**Clostridioides difficile bglA4 (6-phospho-beta-glucosidase, bglA4)**

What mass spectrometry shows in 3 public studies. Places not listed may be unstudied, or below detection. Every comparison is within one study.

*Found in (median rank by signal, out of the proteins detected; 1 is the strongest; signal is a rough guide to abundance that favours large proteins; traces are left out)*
cultured cells (Clostridioides difficile with Agathobacter rectalis)  #470 of 1700 (1 study)
cultured cells  #550 of 1700 (2 studies, 500 to 600)

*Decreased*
spores of Clostridioides difficile 630 vs vegetative cells of Clostridioides difficile 630 grown in culture; spores vs vegetative cells: 20-fold (n=3)